**HERK1 (Receptor-like protein kinase HERK 1), Arabidopsis thaliana**

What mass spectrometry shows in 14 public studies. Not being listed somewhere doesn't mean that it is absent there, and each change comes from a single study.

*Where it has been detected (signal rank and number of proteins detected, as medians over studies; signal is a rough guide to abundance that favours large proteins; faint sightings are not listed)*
root — #2000 of 6600 (5 studies, 1000 to 2700)
seed — #2300 of 7800 (1 study)
shoot — #2600 of 6000 (3 studies, 2100 to 3000)
whole plant — #7200 of 10000 (1 study)

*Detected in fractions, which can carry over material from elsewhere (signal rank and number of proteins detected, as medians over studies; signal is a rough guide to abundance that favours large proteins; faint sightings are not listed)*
cultured cells, clathrin-coated vesicles — #230 of 3400 (1 study)
root, plasma membrane — #380 of 4800 (1 study)

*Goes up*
carbon starvation vs control with carbon, in atg5 knockout [Arabidopsis thaliana plants]: 2.6× (n=4)
carbon starvation vs control with carbon, in atg7 knockout [Arabidopsis thaliana plants]: 1.6× (n=4)

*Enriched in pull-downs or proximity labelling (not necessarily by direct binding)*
PNET1-TurboID pull-down vs wild type [streptavidin pull-downs of biotinylated proteins from 4-day-old Arabidopsis thaliana seedlings]: quantified only in PNET1-TurboID (n=2)
TurboID-YFP-LTI6b pull-down vs no-bait background control, in Col-0 [streptavidin pull-downs from 5-day-old Arabidopsis thaliana whole seedlings]: quantified only in Col-0 LTI6b bait (n=3)
TurboID-YFP-LTI6b pull-down vs untagged Col-0 background [streptavidin pull-downs from biotin-treated Col-0 seedlings expressing TurboID-YFP-LTI6b vs streptavidin pull-downs from biotin-treated Col-0 seedlings without TurboID construct]: quantified only in LTI6b in Col-0 (n=3)
TurboID-YFP-LTI6b pull-down vs untagged rhm1-1 background [streptavidin pull-downs from biotin-treated rhm1-1 mutant seedlings expressing TurboID-YFP-LTI6b vs streptavidin pull-downs from biotin-treated rhm1-1 mutant seedlings without TurboID construct]: 40× (n=3)
TurboID-YFP-REM1.2 vs Col-0 without TurboID, both in control medium [streptavidin pull-downs of biotinylated proteins from five-day-old Arabidopsis thaliana seedlings]: quantified only in REM1.2 control (n=3)
TurboID-YFP-REM1.2 vs Col-0 without TurboID, both in 0.5 M sorbitol for 15 min [streptavidin pull-downs of biotinylated proteins from five-day-old Arabidopsis thaliana seedlings]: 38× (n=3)
TurboID-ROP6 pull-down vs TurboID-YFP alone, both IAA-treated [streptavidin pull-downs from 7-day-old Arabidopsis thaliana seedlings expressing TurboID-Venus-ROP6 vs streptavidin pull-downs from 7-day-old Arabidopsis thaliana seedlings expressing TurboID-YFP]: 18× (n=3)
NRL5-miniTurbo pull-down vs promoter-only YFP-miniTurbo, both on control plates [miniTurbo proximity-labelling pull-downs from Arabidopsis thaliana seedlings]: 3.6× (n=6)